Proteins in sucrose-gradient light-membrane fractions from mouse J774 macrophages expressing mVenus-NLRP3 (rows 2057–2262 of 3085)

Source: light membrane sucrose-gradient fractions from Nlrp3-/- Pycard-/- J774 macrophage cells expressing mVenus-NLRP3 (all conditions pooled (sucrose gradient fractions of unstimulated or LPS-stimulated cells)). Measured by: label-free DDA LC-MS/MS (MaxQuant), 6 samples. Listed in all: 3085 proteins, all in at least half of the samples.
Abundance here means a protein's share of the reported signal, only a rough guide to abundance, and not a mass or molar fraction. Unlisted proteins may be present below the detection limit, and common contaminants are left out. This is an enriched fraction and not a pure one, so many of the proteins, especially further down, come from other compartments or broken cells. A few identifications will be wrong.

Tryptophan--tRNA ligase, cytoplasmic (Wars1) [P32921]: 17 ppm, usual location: cytoplasm; Small COPII coat GTPase SAR1B (Sar1b) [Q9CQC9]: 17 ppm, usual location: endoplasmic reticulum and Golgi; NADH dehydrogenase [ubiquinone] iron-sulfur protein 3, mitochondrial (Ndufs3) [Q9DCT2]: 17 ppm, usual location: mitochondrion; Phosphatidylinositol 4-kinase type 2-alpha (Pi4k2a) [Q2TBE6]: 17 ppm, usual location: Golgi and membrane raft; Cyclin-dependent kinase 18 (Cdk18) [Q04899]: 17 ppm; Large ribosomal subunit protein uL4m (Mrpl4) [Q9DCU6]: 17 ppm, usual location: mitochondrion; Immunity-related GTPase family M protein 1 (Irgm1) [Q60766]: 17 ppm, usual location: Golgi and cell membrane; Coiled-coil domain-containing protein 134 (Ccdc134) [Q8C7V8]: 17 ppm, usual location: endoplasmic reticulum and secreted; Protein DEK (Dek) [Q7TNV0]: 17 ppm, usual location: nucleus; Integral membrane protein 2B (Itm2b) [O89051]: 17 ppm, usual location: Golgi and cell membrane; Beta-1,4 N-acetylgalactosaminyltransferase 1 (B4galnt1) [Q09200]: 17 ppm, usual location: Golgi; SH3 domain-binding protein 1 (Sh3bp1) [P55194]: 17 ppm, usual location: cell projection and cell junction; GTPase-activating protein and VPS9 domain-containing protein 1 (Gapvd1) [Q6PAR5]: 17 ppm, usual location: membrane and endosome; Glycogen synthase kinase-3 beta (Gsk3b) [Q9WV60]: 17 ppm, usual location: cytoplasm and nucleus; RNA N(6)-adenosine-methyltransferase METTL16 (Mettl16) [Q9CQG2]: 17 ppm, usual location: nucleus and cytoplasm; Ergosterol biosynthetic protein 28 homolog (Erg28) [Q9ERY9]: 17 ppm, usual location: endoplasmic reticulum.
Flotillin-1 (Flot1) [O08917]: 17 ppm, usual location: cell membrane and endosome; Complement component 1 Q subcomponent-binding protein, mitochondrial (C1qbp) [O35658]: 17 ppm, usual location: mitochondrion and nucleus; Synaptogyrin-2 (Syngr2) [O55101]: 17 ppm, usual location: cytoplasmic vesicle membrane and cytoplasmic vesicle; CWF19-like protein 2 (Cwf19l2) [Q8BG79]: 17 ppm; YLP motif-containing protein 1 (Ylpm1) [Q9R0I7]: 17 ppm, usual location: nucleus; Cytochrome c oxidase subunit 6B1 (Cox6b1) [P56391]: 17 ppm, usual location: mitochondrion; Separin (Espl1) [P60330]: 17 ppm, usual location: cytoplasm and nucleus; GPI-anchor transamidase component PIGU (Pigu) [Q8K358]: 17 ppm, usual location: endoplasmic reticulum; Anoctamin-10 (Ano10) [Q8BH79]: 17 ppm, usual location: cell membrane; Regulatory-associated protein of mTOR (Rptor) [Q8K4Q0]: 17 ppm, usual location: cytoplasm and lysosome; Solute carrier family 4 (anion exchanger), member 1, adaptor protein (Slc4a1ap) [E9PX68]: 17 ppm; Signal transducer and activator of transcription 3 (Stat3) [P42227]: 17 ppm, usual location: cytoplasm and nucleus; General transcription factor IIF subunit 2 (Gtf2f2) [Q8R0A0]: 17 ppm, usual location: nucleus; Spliceosome associated factor 3, U4/U6 recycling protein (Sart3) [Q9JLI8]: 17 ppm, usual location: nucleus and nucleoplasm; Nuclear pore glycoprotein p62 (Nup62) [Q63850]: 17 ppm, usual location: nucleus and nuclear pore complex; Rho GTPase-activating protein 30 (Arhgap30) [Q640N3]: 17 ppm, usual location: cytoplasmic vesicle.
Myristoylated alanine-rich C-kinase substrate (Marcks) [P26645]: 17 ppm, usual location: cell membrane and cytoplasm; ATP synthase F(0) complex subunit 8 (Mtatp8) [P03930]: 17 ppm, usual location: mitochondrion; WASH complex subunit 1 (Washc1) [Q8VDD8]: 17 ppm, usual location: early endosome membrane and recycling endosome membrane; Peroxisomal membrane protein PEX13 (Pex13) [Q9D0K1]: 16 ppm, usual location: peroxisome; NEDD4-like E3 ubiquitin-protein ligase WWP2 (Wwp2) [Q9DBH0]: 16 ppm, usual location: nucleus; DNA-directed RNA polymerases I, II, and III subunit RPABC5 (Polr2l) [P62876]: 16 ppm, usual location: nucleus and nucleolus; High affinity immunoglobulin gamma Fc receptor I (Fcgr1) [P26151]: 16 ppm, usual location: cell membrane; Cysteine and glycine-rich protein 1 (Csrp1) [P97315]: 16 ppm, usual location: nucleus; SR-related and CTD-associated factor 4 (Scaf4) [Q7TSH6]: 16 ppm, usual location: nucleus; NPC intracellular cholesterol transporter 1 (Npc1) [O35604]: 16 ppm, usual location: late endosome membrane and lysosome; Double-stranded RNA-specific adenosine deaminase (Adar) [Q99MU3]: 16 ppm, usual location: cytoplasm and nucleus; Aldehyde dehydrogenase, mitochondrial (Aldh2) [P47738]: 16 ppm, usual location: mitochondrion; Ras-related C3 botulinum toxin substrate 1 (Rac1/Rac3) [P63001]: 16 ppm, usual location: cell membrane and melanosome; MAPK regulated corepressor interacting protein 2 (Mcrip2) [Q9CQB2]: 16 ppm, usual location: cytoplasm and stress granule; COP9 signalosome complex subunit 1 (Gps1) [Q99LD4]: 16 ppm, usual location: cytoplasm and nucleus; Insulin-degrading enzyme (Ide) [Q9JHR7]: 16 ppm, usual location: cytoplasm and cytosol.
Lysosomal phospholipase A and acyltransferase (Pla2g15) [Q8VEB4]: 16 ppm, usual location: secreted and lysosome; DIS3-like exonuclease 1 (Dis3l) [Q8C0S1]: 16 ppm, usual location: cytoplasm; Lysosomal acid phosphatase (Acp2) [P24638]: 16 ppm, usual location: lysosome; Mitotic spindle assembly checkpoint protein MAD2A (Mad2l1) [Q9Z1B5]: 16 ppm, usual location: nucleus and chromosome; Annexin A6 (Anxa6) [P14824]: 16 ppm, usual location: cytoplasm and melanosome; BMS1 homolog, ribosome assembly protein (Yeast) (Bms1) [Q6PGF5]: 16 ppm; Serine incorporator 1 (Serinc1) [Q9QZI8]: 16 ppm, usual location: endoplasmic reticulum; Proteasome subunit beta type-10 (Psmb10) [O35955]: 16 ppm, usual location: cytoplasm and nucleus; RNA-binding protein 5 (Rbm5) [Q91YE7]: 16 ppm, usual location: nucleus; Calpain-1 catalytic subunit (Capn1) [O35350]: 16 ppm, usual location: cytoplasm and cell membrane; Large ribosomal subunit protein mL39 (Mrpl39) [Q9JKF7]: 16 ppm, usual location: mitochondrion; Peptidyl-prolyl cis-trans isomerase H (Ppih) [Q9D868]: 16 ppm, usual location: nucleus and cytoplasm; ATP synthase F(0) complex subunit e, mitochondrial (Atp5me) [Q06185]: 16 ppm, usual location: mitochondrion; Nurim (Nrm) [Q8VC65]: 16 ppm, usual location: nucleus; Polycomb protein Suz12 (Suz12) [Q80U70]: 16 ppm, usual location: nucleus and chromosome; FH1/FH2 domain-containing protein 1 (Fhod1) [Q6P9Q4]: 16 ppm, usual location: cytoplasm and cytosol.
Death-associated protein 1 (Dap) [Q91XC8]: 16 ppm; Cell division cycle protein 23 homolog (Cdc23) [Q8BGZ4]: 16 ppm; Ubiquitin carboxyl-terminal hydrolase 7 (Usp7) [Q6A4J8]: 16 ppm, usual location: nucleus and cytoplasm; Phosphatidylinositol 5-phosphate 4-kinase type-2 alpha (Pip4k2a) [O70172]: 16 ppm, usual location: cell membrane and nucleus; E3 ubiquitin-protein ligase MARCHF5 (Marchf5) [Q3KNM2]: 16 ppm, usual location: mitochondrion and endoplasmic reticulum; Actin nucleation-promoting factor WAS (Was) [P70315]: 16 ppm, usual location: cytoplasm and cytoskeleton; Signal recognition particle 14 kDa protein (Srp14) [P16254]: 16 ppm, usual location: cytoplasm; Engulfment and cell motility protein 2 (Elmo2) [Q8BHL5]: 16 ppm, usual location: cytoplasm and cytosol; Gamma-tubulin complex component 5 (Tubgcp5) [Q8BKN5]: 16 ppm, usual location: cytoplasm and cytoskeleton; WW domain-containing oxidoreductase (Wwox) [Q91WL8]: 16 ppm, usual location: cytoplasm and nucleus; Allergin-1 (Milr1) [Q3TB92]: 16 ppm, usual location: cell membrane and secreted; Prefoldin subunit 3 (Vbp1) [P61759]: 16 ppm, usual location: cytoplasm and nucleus; Histone PARylation factor 1 (Hpf1) [Q8CFE2]: 16 ppm, usual location: chromosome and nucleus; Large neutral amino acids transporter small subunit 1 (Slc7a5) [Q9Z127]: 16 ppm, usual location: apical cell membrane and cell membrane; General transcription factor IIH subunit 4 (Gtf2h4) [O70422]: 16 ppm, usual location: nucleus; Ras GTPase-activating protein 4 (Rasa4) [Q6PFQ7]: 15 ppm, usual location: cytoplasm and cytosol.
SAC3 domain-containing protein 1 (Sac3d1) [A6H687]: 15 ppm, usual location: cytoplasm and cytoskeleton; Protein kinase C and casein kinase substrate in neurons protein 2 (Pacsin2) [Q9WVE8]: 15 ppm, usual location: cytoplasm and cytoskeleton; Tetratricopeptide repeat protein 17 (Ttc17) [E9PVB5]: 15 ppm, usual location: cytoplasm and cell membrane; S-adenosylhomocysteine hydrolase-like protein 1 (Ahcyl1/Ahcyl2) [Q80SW1]: 15 ppm, usual location: endoplasmic reticulum and cytoplasm; Translation machinery-associated protein 7 (Tma7) [Q8K003]: 15 ppm; Prefoldin subunit 6 (Pfdn6) [Q03958]: 15 ppm; Mediator of RNA polymerase II transcription subunit 8 (Med8) [Q9D7W5]: 15 ppm, usual location: nucleus; Coiled-coil domain-containing protein 124 (Ccdc124) [Q9D8X2]: 15 ppm, usual location: cytoplasm and cytoskeleton; Electron transfer flavoprotein subunit alpha, mitochondrial (Etfa) [Q99LC5]: 15 ppm, usual location: mitochondrion; Nucleolar protein 56 (Nop56) [Q9D6Z1]: 15 ppm, usual location: nucleus and nucleolus; Serine/threonine-protein kinase 3 (Stk3) [Q9JI10]: 15 ppm, usual location: cytoplasm and nucleus; Cytochrome c oxidase subunit 1 (Mtco1) [P00397]: 15 ppm, usual location: mitochondrion; Calpain-2 catalytic subunit (Capn2) [O08529]: 15 ppm, usual location: cytoplasm and cell membrane; Alpha-actinin-3 (Actn3) [O88990]: 15 ppm; Eukaryotic translation initiation factor 4H (Eif4h) [Q9WUK2]: 15 ppm, usual location: cytoplasm and perinuclear region; Mitogen-activated protein kinase 14 (Mapk14) [P47811]: 15 ppm, usual location: cytoplasm and nucleus.
28S rRNA (cytosine-C(5))-methyltransferase (Nop2) [Q922K7]: 15 ppm, usual location: nucleus and nucleolus; Peptidylprolyl isomerase domain and WD repeat-containing protein 1 (Ppwd1) [Q8CEC6]: 15 ppm, usual location: nucleus; YTH domain-containing protein 1 (Ythdc1) [E9Q5K9]: 15 ppm, usual location: nucleus; MMS19 nucleotide excision repair protein homolog (Mms19) [Q9D071]: 15 ppm, usual location: nucleus and cytoplasm; COMM domain-containing protein 1 (Commd1) [Q8K4M5]: 15 ppm, usual location: nucleus and cytoplasm; LEM domain-containing protein 2 (Lemd2) [Q6DVA0]: 15 ppm, usual location: nucleus and cytoplasm; RING finger protein unkempt homolog (Unk) [Q8BL48]: 15 ppm, usual location: cytoplasm; Alpha-galactosidase A (Gla) [P51569]: 15 ppm, usual location: lysosome; ATP synthase F(1) complex subunit delta, mitochondrial (Atp5f1d) [Q9D3D9]: 15 ppm, usual location: mitochondrion; Dynactin subunit 6 (Dctn6) [Q9WUB4]: 15 ppm, usual location: cytoplasm and cytoskeleton; Transcription elongation factor SPT5 (Supt5h) [O55201]: 15 ppm, usual location: nucleus; Retinoic acid receptor RXR-beta (Rxrb/Rxra) [P28704]: 15 ppm, usual location: nucleus and cytoplasm; Mitochondrial import inner membrane translocase subunit Tim13 (Timm13) [P62075]: 15 ppm, usual location: mitochondrion; Endoplasmic reticulum-Golgi intermediate compartment protein 2 (Ergic2) [Q9CR89]: 15 ppm, usual location: endoplasmic reticulum and Golgi; Armadillo repeat-containing protein 6 (Armc6) [Q8BNU0]: 15 ppm; DISP complex protein LRCH3 (Lrch3) [Q8BVU0]: 15 ppm, usual location: cytoplasm.
Integrin alpha-L (Itgal) [P24063]: 15 ppm, usual location: cell membrane; Peptidyl-prolyl cis-trans isomerase NIMA-interacting 4 (Pin4) [Q9CWW6]: 15 ppm, usual location: nucleus and nucleolus; Sperm-associated antigen 5 (Spag5) [Q7TME2]: 15 ppm, usual location: cytoplasm and cytoskeleton; HEAT repeat-containing protein 1 (Heatr1) [G3X9B1]: 15 ppm; Putative divalent cation/proton antiporter TMEM165 (Tmem165) [P52875]: 15 ppm, usual location: Golgi; Serine/threonine-protein kinase MARK2 (Mark2) [Q05512]: 15 ppm, usual location: cell membrane and lateral cell membrane; Alpha-N-acetylgalactosaminidase (Naga) [Q9QWR8]: 15 ppm, usual location: lysosome; Phosphatidylinositol 4-kinase beta (Pi4kb) [Q8BKC8]: 15 ppm, usual location: endomembrane system and mitochondrion; Nesprin-1 (Syne1) [Q6ZWR6]: 15 ppm, usual location: nucleus and cytoplasm; Disco-interacting protein 2 homolog B (Dip2b) [Q3UH60]: 15 ppm, usual location: cell projection and dendrite; Polycomb protein EED (Eed) [Q921E6]: 15 ppm, usual location: nucleus and chromosome; ER membrane protein complex subunit 6 (Emc6) [Q9CQW0]: 15 ppm, usual location: endoplasmic reticulum; Synaptosomal-associated protein 47 (Snap47) [Q8R570]: 14 ppm, usual location: endomembrane system and cytoplasm; Phosphorylated adapter RNA export protein (Phax) [Q9JJT9]: 14 ppm, usual location: nucleus and nucleoplasm; Gamma-secretase subunit APH-1A (Aph1a) [Q8BVF7]: 14 ppm, usual location: endoplasmic reticulum and Golgi; Growth arrest-specific protein 7 (Gas7) [Q60780]: 14 ppm, usual location: cytoplasm.
Parafibromin (Cdc73) [Q8JZM7]: 14 ppm, usual location: nucleus; Golgi phosphoprotein 3 (Golph3) [Q9CRA5]: 14 ppm, usual location: Golgi and mitochondrion; Nischarin (Nisch) [Q80TM9]: 14 ppm, usual location: cell membrane and cytoplasm; Regulation of nuclear pre-mRNA domain-containing protein 2 (Rprd2) [Q6NXI6]: 14 ppm; DNA-directed RNA polymerases I and III subunit RPAC1 (Polr1c) [P52432]: 14 ppm, usual location: nucleus and cytoplasm; Small kinetochore-associated protein (Knstrn) [Q9D9Z1]: 14 ppm, usual location: nucleus and chromosome; Tubulin alpha-1C chain (Tuba1c/Tuba8) [P68373]: 14 ppm, usual location: cytoplasm and cytoskeleton; 1-phosphatidylinositol 4,5-bisphosphate phosphodiesterase beta-3 (Plcb3) [P51432]: 14 ppm, usual location: cytoplasm and membrane; B-cell differentiation antigen CD72 (Cd72) [P21855]: 14 ppm, usual location: membrane; Kelch domain-containing protein 4 (Klhdc4) [Q921I2]: 14 ppm; Calcium uniporter regulatory subunit MCUb, mitochondrial (Mcub) [Q810S1]: 14 ppm, usual location: mitochondrion; Meteorin-like protein (Metrnl) [Q8VE43]: 14 ppm, usual location: secreted; Dolichyl pyrophosphate Man9GlcNAc2 alpha-1,3-glucosyltransferase (Alg6) [Q3TAE8]: 14 ppm, usual location: endoplasmic reticulum; S-formylglutathione hydrolase (Esd) [Q9R0P3]: 14 ppm, usual location: cytoplasm and cytoplasmic vesicle; Solute carrier family 12 member 6 (Slc12a6) [Q924N4]: 14 ppm, usual location: cell membrane and basolateral cell membrane; Tetratricopeptide repeat protein 27 (Ttc27) [Q8CD92]: 14 ppm.
TBC1 domain family member 23 (Tbc1d23) [Q8K0F1]: 14 ppm, usual location: Golgi and cytoplasmic vesicle; Protein S100-A11 (S100a11) [P50543]: 14 ppm, usual location: cytoplasm and nucleus; Programmed cell death protein 2 (Pdcd2) [P46718]: 14 ppm, usual location: nucleus; Serine/threonine-protein kinase Nek9 (Nek9) [Q8K1R7]: 14 ppm, usual location: cytoplasm and nucleus; Ras-related protein R-Ras (Rras) [P10833]: 14 ppm, usual location: cell membrane; Importin subunit alpha-7 (Kpna6) [O35345]: 14 ppm, usual location: cytoplasm; Chromobox protein homolog 3 (Cbx3) [P23198]: 14 ppm, usual location: nucleus; Serine/threonine-protein kinase TAO1 (Taok1) [Q5F2E8]: 14 ppm, usual location: cytoplasm; OCIA domain-containing protein 1 (Ociad1) [Q9CRD0]: 14 ppm, usual location: endosome; Zinc finger CCCH domain-containing protein 13 (Zc3h13) [E9Q784]: 14 ppm, usual location: nucleus and nucleoplasm; CGG triplet repeat-binding protein 1 (Cggbp1) [Q8BHG9]: 14 ppm, usual location: nucleus; TBC1 domain family member 15 (Tbc1d15) [Q9CXF4]: 14 ppm, usual location: cytoplasm; V-type proton ATPase subunit C 1 (Atp6v1c1) [Q9Z1G3]: 14 ppm, usual location: cytoplasmic vesicle and secretory vesicle; Twinfilin-1 (Twf1) [Q91YR1]: 14 ppm, usual location: cytoplasm and cytoskeleton; Xyloside xylosyltransferase 1 (Xxylt1) [Q3U4G3]: 14 ppm, usual location: endoplasmic reticulum; E3 ubiquitin-protein ligase TRIM32 (Trim32) [Q8CH72]: 14 ppm, usual location: cytoplasm.
Transmembrane emp24 domain-containing protein 1 (Tmed1) [Q3V009]: 14 ppm, usual location: cell membrane and endoplasmic reticulum; Protein PRRC2B (Prrc2b) [Q7TPM1]: 14 ppm; NADH dehydrogenase [ubiquinone] 1 alpha subcomplex subunit 5 (Ndufa5) [Q9CPP6]: 14 ppm, usual location: mitochondrion; ADP-ribosylation factor-like protein 1 (Arl1) [P61211]: 14 ppm, usual location: Golgi and membrane; Reticulocalbin-1 (Rcn1) [Q05186]: 14 ppm, usual location: endoplasmic reticulum; Histone chaperone ASF1B (Asf1b) [Q9DAP7]: 14 ppm, usual location: nucleus and cytoplasm; Spliceosome-associated protein CWC15 homolog (Cwc15) [Q9JHS9]: 14 ppm, usual location: nucleus; Mannosyl-oligosaccharide 1,2-alpha-mannosidase IB (Man1a2) [P39098]: 14 ppm, usual location: Golgi; Calcium/calmodulin-dependent protein kinase type 1 (Camk1) [Q91YS8]: 14 ppm, usual location: cytoplasm and nucleus; Ubiquitin-conjugating enzyme E2 S (Ube2s) [Q921J4]: 14 ppm; Tumor protein p63-regulated gene 1-like protein (Tprg1l) [Q9DBS2]: 14 ppm, usual location: cytoplasmic vesicle and secretory vesicle; Sorting nexin-12 (Snx12) [O70493]: 13 ppm, usual location: membrane; Transcription factor COE2 (Ebf2) [O08792]: 13 ppm, usual location: nucleus; Ribosome biogenesis protein BOP1 (Bop1) [P97452]: 13 ppm, usual location: nucleus and nucleolus; Small ribosomal subunit protein uS5m (Mrps5) [Q99N87]: 13 ppm, usual location: mitochondrion; Large ribosomal subunit protein mL53 (Mrpl53) [Q9D1H8]: 13 ppm, usual location: mitochondrion.
Large ribosomal subunit protein uL3m (Mrpl3) [Q99N95]: 13 ppm, usual location: mitochondrion; Protein-L-isoaspartate(D-aspartate) O-methyltransferase (Pcmt1) [P23506]: 13 ppm, usual location: cytoplasm and cytosol; Serine/threonine-protein kinase TAO3 (Taok3) [Q8BYC6]: 13 ppm, usual location: cytoplasm and cell membrane; Isocitrate dehydrogenase (Idh3b) [Q91VA7]: 13 ppm; Elongation factor-like GTPase 1 (Efl1) [Q8C0D5]: 13 ppm; Serine/threonine-protein phosphatase 2A 56 kDa regulatory subunit gamma isoform (Ppp2r5c/Ppp2r5b) [Q60996]: 13 ppm, usual location: nucleus and chromosome; Probable RNA-binding protein EIF1AD (Eif1ad) [Q3THJ3]: 13 ppm, usual location: nucleus; Vacuolar protein sorting-associated protein 52 homolog (Vps52) [Q8C754]: 13 ppm, usual location: Golgi and endosome membrane; Vacuolar protein sorting-associated protein 51 homolog (Vps51) [Q3UVL4]: 13 ppm, usual location: Golgi and recycling endosome; Pre-mRNA-splicing factor SYF2 (Syf2) [Q9D198]: 13 ppm, usual location: nucleus; Serine/threonine-protein kinase PRP4 homolog (Prp4k) [Q61136]: 13 ppm, usual location: nucleus and chromosome; Vacuolar protein-sorting-associated protein 36 (Vps36) [Q91XD6]: 13 ppm, usual location: cytoplasm and endosome; Golgi resident protein GCP60 (Acbd3) [Q8BMP6]: 13 ppm, usual location: Golgi and mitochondrion; Treacle protein (Tcof1) [O08784]: 13 ppm, usual location: nucleus and nucleolus; Protein THEMIS2 (Themis2) [Q91YX0]: 13 ppm, usual location: nucleus and cytoplasm; Signal peptide peptidase-like 2A (Sppl2a) [Q9JJF9]: 13 ppm, usual location: late endosome membrane and lysosome.
G patch domain-containing protein 1 (Gpatch1) [Q9DBM1]: 13 ppm; Mitochondrial carrier homolog 1 (Mtch1) [Q791T5]: 13 ppm, usual location: mitochondrion; MARCKS-related protein (Marcksl1) [P28667]: 13 ppm, usual location: cytoplasm and cytoskeleton; Sphingosine-1-phosphate phosphatase 1 (Sgpp1) [Q9JI99]: 13 ppm, usual location: endoplasmic reticulum and cell membrane; GEM-interacting protein (Gmip) [Q6PGG2]: 13 ppm; NADH dehydrogenase [ubiquinone] 1 alpha subcomplex subunit 9, mitochondrial (Ndufa9) [Q9DC69]: 13 ppm, usual location: mitochondrion; Elongin-B (Elob) [P62869]: 13 ppm, usual location: nucleus; HAUS augmin-like complex, subunit 6 (Haus6) [Q6NV99]: 13 ppm; Protein FAM32A (Fam32a) [Q9CR80]: 13 ppm, usual location: nucleus; FYVE, RhoGEF and PH domain-containing protein 3 (Fgd3) [O88842]: 13 ppm, usual location: cytoplasm and cytoskeleton; UPF0488 protein C8orf33 homolog (Q3U6N9): 13 ppm; RING-type E3 ubiquitin-protein ligase PPIL2 (Ppil2) [Q9D787]: 13 ppm, usual location: nucleus; Thioredoxin-like protein 4A (Txnl4a) [P83877]: 13 ppm, usual location: nucleus; Leukocyte immunoglobulin-like receptor subfamily B member 4A (Lilrb4a) [Q64281]: 13 ppm, usual location: cell membrane.